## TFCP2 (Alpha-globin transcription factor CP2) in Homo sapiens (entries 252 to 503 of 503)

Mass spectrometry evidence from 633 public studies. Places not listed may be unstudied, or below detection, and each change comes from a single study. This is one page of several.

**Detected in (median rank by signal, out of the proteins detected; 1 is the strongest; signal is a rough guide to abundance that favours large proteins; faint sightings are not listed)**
telencephalic organoids	#3300 of 5900 (1 study)
LS180 cells	#4500 of 11000 (1 study)
MIA PaCa-2 cells	#3400 of 6500 (6 studies, 2600 to 4300)
KG-1 cells	#3300 of 6000 (1 study)
OCI-AML2 cells	#3300 of 6100 (1 study)
PLB-985 cells	#3300 of 5900 (1 study)
SKOV3-IP1 cells	#3400 of 6300 (1 study)
DKFZ-BT40 cells	#3200 of 5600 (1 study)
SU.86.86 cells	#3800 of 7900 (1 study)
trophoblast stem cells	#2800 of 4400 (1 study)
cancer-associated fibroblasts	#3500 of 6700 (2 studies, 3200 to 3900)
stem cell-derived cardiomyocyte aggregates	#2700 of 4000 (1 study)
SET-2 cells	#3300 of 5900 (1 study)
colon mucosa	#3000 of 4900 (1 study)
OCI-AML3 cells	#3400 of 6000 (1 study)
endothelial colony forming cells	#4000 of 8300 (1 study)
MUTZ-3 cells	#2800 of 4200 (1 study)
MM6 cells	#3400 of 5900 (1 study)
prostate cancer organoids	#3700 of 7100 (1 study)
dermal fibroblasts	#3500 of 6400 (3 studies, 3000 to 3800)
SNU-387 cells	#3500 of 6300 (2 studies, 2300 to 4600)
granulosa cells	#3300 of 5700 (1 study)
LM2 cells	#3800 of 7400 (1 study)
BT40 cells	#3000 of 4600 (1 study)
left ventricle	#3600 of 6700 (2 studies, 3400 to 3800)
GP2d cells	#3600 of 6700 (1 study)
dermal microvascular endothelial cells	#3600 of 6700 (2 studies, 3400 to 3800)
HaCaT cells (Homo sapiens with Human alphaherpesvirus 1)	#3600 of 6600 (1 study)
HFFF2 cells (Homo sapiens with Human betaherpesvirus 5)	#3600 of 6800 (1 study)
NCI-H292 cells	#3400 of 6000 (1 study)
high-grade glioma	#3000 of 4600 (1 study)
breast tumor	#3100 of 4900 (3 studies, 2900 to 4000)
T47D cells	#3000 of 4800 (1 study)
OVCAR-3 cells	#4100 of 8700 (2 studies, 3600 to 4600)
Huh7 cells (Homo sapiens with MERS coronavirus)	#3700 of 6900 (1 study)
SW1990 cells	#3700 of 7000 (1 study)
PL-21 cells	#3400 of 5700 (1 study)
BT-549 cells	#3100 of 4800 (1 study)
KG-1a cells	#3400 of 6000 (1 study)
CD4+CCR6+ T cells	#3100 of 5000 (1 study)
U1 cells (Homo sapiens with Human immunodeficiency virus 1)	#3600 of 6400 (1 study)
mammary epithelial and breast cancer cell lines	#2900 of 4300 (1 study)
transplanted colon organoids	#3700 of 6700 (1 study)
SK-OV-3 cells	#3100 of 4800 (1 study)
colon goblet cells	#3700 of 6800 (1 study)
Huh7 cells (Homo sapiens with SARS coronavirus)	#3600 of 6500 (1 study)
Kasumi-1 cells	#3500 of 5900 (1 study)
HEL92.1.7 cells	#3400 of 5800 (1 study)
Calu-3 cells (Homo sapiens with Severe acute respiratory syndrome coronavirus 2)	#3900 of 7400 (4 studies, 1800 to 5000)
U-937 cells	#3600 of 6400 (3 studies, 3100 to 4400)
organotypic epidermis	#3700 of 6700 (1 study)
dermal lymphatic endothelial cells	#3100 of 4600 (1 study)
A549 cells (Homo sapiens with Influenza A virus)	#4200 of 8800 (2 studies, 4000 to 4400)
melanoma	#3900 of 7400 (2 studies, 3300 to 4500)
Mono-Mac-6 cells	#3500 of 6000 (1 study)
N/TERT keratinocytes	#3100 of 4700 (1 study)
pancreatic cancer cells	#3800 of 7000 (2 studies)
perirhinal cortex	#3200 of 4900 (1 study)
T cells	#3300 of 5300 (2 studies, 3000 to 3600)
proximal tubular epithelial cells	#3600 of 6400 (1 study)
iPSC-derived microglia	#3700 of 6700 (2 studies, 2900 to 4600)
SNU-C5 cells (Homo sapiens with Escherichia coli)	#4400 of 9100 (1 study)
SK-MEL-239 cells	#3100 of 4700 (1 study)
monocyte-derived macrophages	#3500 of 5800 (5 studies, 920 to 4500)
AC16 cells	#3700 of 6500 (2 studies, 3500 to 3900)
PEO1 cells	#3700 of 6300 (1 study)
HFFF-TERT fibroblasts (Homo sapiens with Vaccinia virus)	#3900 of 6900 (2 studies, 2600 to 5200)
skin tumor	#3700 of 6500 (1 study)
interventricular septum	#3400 of 5400 (1 study)
bladder cancer cell lines	#3200 of 4900 (1 study)
cultured cancer cells	#4300 of 8300 (1 study)
breast	#3600 of 5900 (1 study)
SUM159PT cells	#3600 of 6000 (4 studies, 2200 to 4100)
bone marrow mesenchymal stromal cells	#3600 of 5800 (1 study)
midbrain organoids	#3700 of 6300 (1 study)
HFFF-TERT fibroblasts	#3900 of 6900 (2 studies, 2600 to 5200)
tonsil	#3300 of 5000 (1 study)
urinary bladder	#3200 of 4600 (1 study)
embryoid bodies	#4000 of 7200 (1 study)
colorectal cancer organoids	#3700 of 6300 (2 studies, 3700 to 3800)
SNU-C5 cells	#4200 of 8000 (1 study)
HFFF-TERT fibroblasts (Homo sapiens with Human betaherpesvirus 5)	#4000 of 7000 (2 studies, 3700 to 4200)
THP-1 cells (Homo sapiens with Semliki Forest virus)	#3300 of 4900 (1 study)
choroid plexus organoids	#3800 of 6300 (1 study)
hippocampus	#3300 of 4800 (1 study)
brain endothelial cells	#4400 of 8500 (1 study)
SK-N-BE(2) cells (Homo sapiens with Human alphaherpesvirus 3)	#3600 of 5600 (1 study)
OCI-AML5 cells	#3700 of 5900 (1 study)
Burkitt lymphoma tumor	#3300 of 4900 (1 study)
aortic smooth muscle cells	#3500 of 5300 (1 study)
Hs 578T cells	#3600 of 5800 (1 study)
retinal pigment epithelium	#4100 of 7100 (1 study)
cardiac endothelial cells	#4400 of 8400 (1 study)
MD55A3 cells	#4200 of 7700 (1 study)
temporal cortex	#3500 of 5300 (1 study)
luminal progenitor cells	#3700 of 5800 (1 study)
patient-derived tumoroids	#3900 of 6600 (1 study)
MDA-MB-231 cells	#3900 of 6400 (7 studies, 580 to 5400)
umbilical vein endothelial cells	#3700 of 5900 (2 studies, 3600 to 3900)
iPSC-derived macrophages	#4200 of 7200 (2 studies, 3600 to 4700)
OECM-1 cells	#4000 of 6700 (1 study)
DKFZ-BT66 cells	#3700 of 5700 (1 study)
lung	#4900 of 9800 (2 studies, 4300 to 5500)
EBC-1 cells	#4200 of 7100 (1 study)
jejunal enterocytes	#3900 of 6200 (1 study)
liver	#4200 of 7000 (3 studies, 2700 to 4600)
IGROV1 cells	#3600 of 5200 (1 study)
articular chondrocytes	#4200 of 7200 (1 study)
right atrium	#3600 of 5300 (1 study)
fibroblasts	#4300 of 7300 (1 study)
MCF10A cells	#4300 of 7300 (4 studies, 3800 to 4900)
kidney endothelial cells	#4600 of 8500 (1 study)
aortic endothelial cells	#4600 of 8600 (1 study)
fibroblasts (Homo sapiens with Murine respirovirus)	#4300 of 7300 (1 study)
MRC-5 cells (Homo sapiens with Simian adenovirus Y25 with Severe acute respiratory syndrome coronavirus 2)	#3900 of 5900 (1 study)
liver endothelial cells	#4600 of 8400 (1 study)
MRC-5 cells	#3900 of 5900 (1 study)
PC-3 cells	#4400 of 7500 (4 studies, 1700 to 5200)
1321N1 cells	#5300 of 11000 (1 study)
EA.hy926 cells	#4500 of 7900 (2 studies, 3700 to 5400)
blood outgrowth endothelial cells	#4700 of 8300 (1 study)
iPSC-derived astrocytes	#4200 of 6800 (2 studies, 4100 to 4300)
lung endothelial cells	#4700 of 8500 (1 study)
VL-17A cells	#4000 of 6100 (1 study)
exocrine pancreas	#4200 of 6700 (1 study)
urothelial cells	#4500 of 7500 (1 study)
KBM-7 cells	#4500 of 7500 (1 study)
kidney tubular epithelial cells	#5000 of 9200 (1 study)
Calu-3 cells	#4500 of 7400 (2 studies, 3900 to 5100)
SKM-1 cells	#4100 of 6000 (1 study)
pancreas	#4100 of 6200 (1 study)
SK-MEL-147 cells	#4700 of 8000 (1 study)
HCT-15 cells	#4100 of 5900 (2 studies, 3700 to 4400)
pancreatic islets	#4400 of 6900 (1 study)
HCCLM3 cells	#4100 of 5800 (1 study)
HFFF2 cells	#4400 of 6700 (1 study)
kidney tubulointerstitium	#4500 of 6800 (1 study)
foreskin fibroblasts	#4600 of 7200 (1 study)
urothelial cells (Homo sapiens with BK polyomavirus)	#4700 of 7500 (1 study)
liver sinusoidal endothelial cells	#4500 of 6800 (1 study)
MM.1S cells	#4500 of 6800 (3 studies, 2900 to 4600)
K029A cells	#4400 of 6300 (1 study)
WM239A cells	#4700 of 7200 (1 study)
cultured breast cell line	#4600 of 6900 (1 study)
Huh7 cells (Homo sapiens with Severe acute respiratory syndrome coronavirus 2)	#4800 of 7600 (1 study)
metastatic pancreatic ductal adenocarcinoma tumor	#4700 of 7000 (1 study)
NCI-H1975 cells	#5000 of 7900 (1 study)
293T cells (Homo sapiens with Severe acute respiratory syndrome coronavirus 2)	#5000 of 7600 (1 study)
293T cells	#5000 of 7600 (1 study)
white matter	#4800 of 6900 (1 study)
1BR3-hTERT cells	#5100 of 7400 (1 study)
mammary xenograft tumor (Homo sapiens with Mus musculus)	#5300 of 8100 (1 study)
BLM cells	#5300 of 7700 (1 study)
D283 Med cells	#5900 of 9600 (1 study)
ARPE-19 cells	#5600 of 8300 (1 study)
SK-MEL-28 cells	#6500 of 11000 (1 study)
prefrontal cortex	#6000 of 8500 (1 study)

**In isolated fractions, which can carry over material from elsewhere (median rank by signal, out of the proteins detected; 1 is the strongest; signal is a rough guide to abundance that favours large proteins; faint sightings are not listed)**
brain white matter, myelin	#310 of 4600 (1 study)
HEK293 cells, chromatin	#840 of 4500 (1 study)
KBM-7 cells, chromatin	#800 of 3200 (1 study)
fetal cortex cerebroids, soluble ECM fraction	#770 of 2800 (1 study)
BEAS-2B cells, nucleus	#1100 of 3600 (1 study)
RPE1 cells, chromatin	#1300 of 4600 (1 study)
HCT116 cells, nucleus	#1300 of 4700 (1 study)
naive pluripotent stem cells, chromatin	#1700 of 5600 (1 study)
IMR-90 cells, soluble fraction	#2100 of 7100 (1 study)

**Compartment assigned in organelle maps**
cytosol, including cytoskeleton (UniProt gives nucleus)	HCC827 cells, NCI-H322 cells
chromatin	A549 cells

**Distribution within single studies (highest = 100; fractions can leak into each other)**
HCC1187 cells 100, SK-BR-3 cells 90, HCC1569 cells 87, HCC1937 cells 68, down to HCC1954 cells 23
ML-2 cells 100, MV4-11 cells 85, ME-1 cells 82, MM1 cells 81, down to SKM-1 cells 35
A375 cells 100, RPMI-7951 cells 67, G-361 cells 65, SK-MEL-1 cells 53, down to SK-MEL-3 cells 36
COR-L24 cells 100, TT cells 32, KYSE-270 cells 26, SU.86.86 cells 20
induced pluripotent stem cells 100, iPSC-derived endothelial cells 56, HUVEC 38
SK-N-AS cells 100, CAL-33 cells 81, HEK293T cells 81, Jurkat cells 46
HuH-6 cells 100, Huh7 cells 96, HLE cells 85, HLF cells 72, down to SNU-182 cells 19
K562 cells 100, LPS141 cells 68, SK-MEL-147 cells 53, NCI-H2030 cells 51, down to Jurkat cells 15
PANC-1 cells 100, Panc 10.05 cells 82, AsPC-1 cells 65, MIA PaCa-2 cells 51, down to SW1990 cells 29
K562 cells 100, GAMG cells 70, U2OS cells 61, HEK293 cells 55, down to LNCaP cells 9
Huh-6 cells 100, Huh7 cells 96, HLE cells 84, HLF cells 72, down to SNU-182 cells 19
GIN28 cells 100, astrocytes 83, GIN31 cells 49, GIN8 cells 41
fractions of neural stem cells: nucleus 100, whole 23, cytosol 8
fractions of HEK293T cells: whole 100, microsomes 68, SEC61b-positive ER membrane vesicles 24

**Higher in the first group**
SARS-CoV-2 infection (24 h) vs mock, in human Calu-3 cells: 1.3× (n=3)
cortical organoids (BrainPhys medium) vs undifferentiated iPSCs, in 10-week cortical organoids differentiated from human induced pluripotent stem cells vs human induced pluripotent stem cells (UCLiOO017-A-1 line): 1.7× (n=3)
heat shock vs control, in crude chromatin fraction of human HEK293 cells: 2.6× (n=3)
heat shock followed by recovery vs control, in crude chromatin fraction of human HEK293 cells: 2.1× (n=3)
MG132 vs DMSO in cysteine-free medium, in human HEK293T cells: 1.7× (n=4)
narciclasine (24 h) vs DMSO, in human HMC3 microglial cells: 1.7× (n=3)
Torin2 (24 h) vs DMSO, in human HMC3 microglial cells: 1.5× (n=3)
differentiation day 2 (48 h) vs proliferating myoblasts (day -1), in immortalized human KM155C25 skeletal muscle satellite cells: 1.3× (n=3)
differentiation day 3 (72 h) vs proliferating myoblasts (day -1), in immortalized human KM155C25 skeletal muscle satellite cells: 1.7× (n=3)
differentiation day 4 (96 h) vs proliferating myoblasts (day -1), in immortalized human KM155C25 skeletal muscle satellite cells: 1.6× (n=3)
hepatocellular carcinoma tumor vs adjacent non-tumor tissue, in liver tissue from patients with hepatocellular carcinoma: 1.8× (n=124)
day 10 vs day 1 of differentiation, without IGF1, in primary human myotubes differentiated in culture from skeletal muscle myoblasts in serum-free medium: 1.9× (n=4)
day 10 vs day 1 of differentiation, with IGF1, in primary human myotubes differentiated in culture from skeletal muscle myoblasts in serum-free medium: 2.1× (n=4)
signet ring carcinoma cells vs non-cancerous epithelial cells, in laser-microdissected cells from formalin-fixed prostate tissue of a patient with signet ring cell carcinoma: 2.4× (n=3)
temozolomide for 6 days vs untreated, in human U251 glioblastoma cells under continuous temozolomide treatment: 1.9× (n=5)

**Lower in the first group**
CR-1-31-B (10 nM, 36 h) vs DMSO, in human A375 melanoma cells: 1.5× (n=4)
Alzheimer's disease vs age-matched controls, in angular gyrus of human brain, sarkosyl-insoluble fraction: 1.7× (n=44)
osteogenic induction for 14 days vs growth medium (day 0), mock control cells, in human ASC/TERT1 adipose-derived mesenchymal stem cells carrying an empty vector: 1.6× (n=3)
day 70 vs day 0 of differentiation, in human cerebral organoids derived from stem cells: 1.4× (n=4)
day 120 vs day 0 of differentiation, in human cerebral organoids derived from stem cells: 1.4× (n=4)
9 days of differentiation vs undifferentiated iPSCs, in human iPSC-derived NGN2-induced glial-free excitatory neurons (igNeurons) differentiated from iPSCs: 1.5× (n=3)
day 40 neurons vs undifferentiated iPSCs, in human iPSC-derived NGN2-induced glial-free excitatory neurons (igNeurons) differentiated from iPSCs: 2.3× (n=3)
iPSC 201B7 vs parental dermal fibroblasts, in human induced pluripotent stem cells 201B7 vs human dermal fibroblasts HDF1388 in culture: 4× (n=3)
day 60 vs day 5 of maturation, cTnC D65A mutant, in human iPSC-derived cardiomyocytes: 5.1× (n=3)
iPSC-derived endothelial cells (day 21) vs undifferentiated iPSCs, in human iPSC-derived endothelial cells vs human induced pluripotent stem cells: 1.8× (n=3)
day 17 of differentiation vs day 0, in human induced pluripotent stem cells differentiated into keratinocytes in culture: 1.7× (n=5)
day 7 of differentiation vs day 0 iPSCs, in human Ff-I01 iPSCs differentiated into hepatocyte-like cells in 2D culture: 1.4× (n=3)
day 9 of differentiation vs day 0 iPSCs, in human Ff-I01 iPSCs differentiated into hepatocyte-like cells in 2D culture: 1.5× (n=3)
day 11 of differentiation vs day 0 iPSCs, in human Ff-I01 iPSCs differentiated into hepatocyte-like cells in 2D culture: 1.8× (n=3)
day 13 of differentiation vs day 0 iPSCs, in human Ff-I01 iPSCs differentiated into hepatocyte-like cells in 2D culture: 2.3× (n=3); this study has 2 more such comparisons
heat shock (2 h recovery) vs mock shock, in NP-40-soluble proteins of human K562 cells: 1.7× (n=3)
formalin-fixed paraffin-embedded vs fresh frozen preservation, in WHO grade I meningioma tumour tissue from patients: 1.6× (n=8)
cisplatin-induced drug-resistant cells vs parental, in single human PC3 prostate cancer cells: 1.9× (n=72)
retinoic acid in 3% FBS for 6 days vs undifferentiated, in human SH-SY5Y neuroblastoma cells: 2.2× (n=3)
TBXT-inhibiting DARPin D4 vs control DARPin E3_5, both with non-targeting sgRNA, in human UM-Chor1 chordoma cells expressing Cas9: 1.7× (n=3)
reconditioning with whole blood vs decellularized, in tissue-engineered human veins: 1.7× (n=15)

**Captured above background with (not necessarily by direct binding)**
RING1B pull-down vs IgG control, quiescent cells, in anti-RING1B pull-downs from human fibroblasts vs anti-IgG pull-downs from human fibroblasts: quantified only in Quiescent RING1B (n=3)
BirA-ADAR1 p150 vs BirA-GFP, untreated, in BioID proximity-labeling pull-downs from human Flp-In T-REx 293 cells: quantified only in p150 untreated (n=3)
BirA-ADAR1 p150 vs BirA-GFP, both interferon alpha 2a treated, in BioID proximity-labeling pull-downs from human Flp-In T-REx 293 cells: quantified only in p150 IFN (n=3)
BirA-ADAR1 p150 vs BirA-GFP, both poly(I:C) treated, in BioID proximity-labeling pull-downs from human Flp-In T-REx 293 cells: 5.4× (n=3)
BirA-ADAR1 p150 EAA mutant vs BirA-GFP, both interferon alpha 2a treated, in BioID proximity-labeling pull-downs from human Flp-In T-REx 293 cells: quantified only in p150 EAA IFN (n=3)
BirA-ADAR1 p150 EAA mutant vs BirA-GFP, both poly(I:C) treated, in BioID proximity-labeling pull-downs from human Flp-In T-REx 293 cells: 4.5× (n=3)
PLPBP co-immunoprecipitation vs control IgG, in co-immunoprecipitations from human HEK293 cells: quantified only in PLPBP IP (n=4)
APEX2-CFTR WT pull-down vs non-transfected cells, in streptavidin pull-downs of biotinylated proteins from human HEK293 cells: quantified only in APEX2-CFTR WT (n=3)
YAP1 antibody IP in parental cells vs YAP1 antibody IP in YAP1 knockout cells, in endogenous immunopurifications from human HEK293A cells: quantified only in YAP1 IP (n=3)
BirA*-LSD1 pull-down vs BirA*-NLS, in streptavidin pull-downs from human HEK293T cells transiently expressing BirA* fusion proteins: 2.8× (n=3)
BirA*-PHF21A pull-down vs BirA*-NLS, in streptavidin pull-downs from human HEK293T cells transiently expressing BirA* fusion proteins: 6.5× (n=3)
N-terminal BirA-PAX3-FOXO1 proximity labelling vs BirA alone, in streptavidin pull-downs of biotinylated proteins from human HEK293T cells: 2.4× (n=4)
FLAG-GABARAPL1 pull-down vs control, in anti-FLAG pull-downs from human HEK293T cells: 14× (n=2)
Af1521 beads vs empty beads, with wild-type PARP14 expressed, in Af1521 macrodomain pull-downs from human HEK293T cells expressing YFP-PARP14 vs empty control-bead pull-downs from human HEK293T cells expressing YFP-PARP14: quantified only in WT Af1521 (n=5, technical repeats)
VPS72 antibody IP vs GFP antibody IP, in native mononucleosome chromatin immunoprecipitates from human HEK293T cells: quantified only in VPS72 IP (n=2)
double-stranded DNA oligomer 033 pull-down vs beads only, in lysates of interferon-treated, differentiated HBV-replicating HepG2H1.3 cells, pulled down with streptavidin beads: quantified only in dsDNA 033 (n=4)
EV RNA-tagged pull-down vs control, 3 h co-incubation, in RNA-binding protein pull-downs from human Jurkat T cells co-incubated with EVs from RBE cells: quantified only in EV RNA 3 h (n=3)
EV RNA-tagged pull-down vs control, 5 h co-incubation, in RNA-binding protein pull-downs from human Jurkat T cells co-incubated with EVs from RBE cells: quantified only in EV RNA 5 h (n=3)

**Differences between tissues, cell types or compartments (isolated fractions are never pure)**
nucleus vs cytosol, resting cells, in Homo sapiens CD4+ T cells: 1.8× lower (n=3)
membrane/organelle fraction vs cytosol, resting cells, in Homo sapiens CD4+ T cells: 2.8× lower (n=3)
nucleus vs cytoplasm in mock-infected cells, in Homo sapiens cultured cells: 76× higher (n=4)
FOXJ1-positive vs FOXJ1-negative epithelium, in laser-microdissected epithelial cells from human fallopian tube lesions and high-grade serous carcinoma: 1.5× lower (n=25)
fibroblasts vs embryonic stem cells, in Homo sapiens: 2.2× lower (n=3)
fibroblasts vs iPSCs, in Homo sapiens: 1.6× lower (n=3)
foreskin fibroblasts vs H9 embryonic stem cells, in Homo sapiens: 1.5× lower (n=3)
HCT116 vs HCT15 cells, both with BSA vehicle, in Homo sapiens: 1.9× higher (n=6)
nuclear fraction vs cytoplasmic fraction, in Homo sapiens HEK293F cells: 2.1× lower (n=4)
microsomes vs cell lysate, in human HEK293T cells expressing cleavable epitope-tagged SEC61b: 1.5× lower (n=3)
HepG2 cells vs PH5CH hepatocytes, in Homo sapiens: 1.7× higher (n=3)
HLE cells vs PH5CH hepatocytes, in Homo sapiens: 2.4× higher (n=3)
HUVECs vs iPSCs, in Homo sapiens: 2.6× lower (n=3)
hiPS cells vs HEK293 cells, both carrying inducible KRAB-dCas9, in Homo sapiens: 2× lower (n=3)
nucleus vs whole cell input, in human neural stem cells: 4.2× higher (n=4)
nucleus vs cytosol, in human neural stem cells: 11× higher (n=4)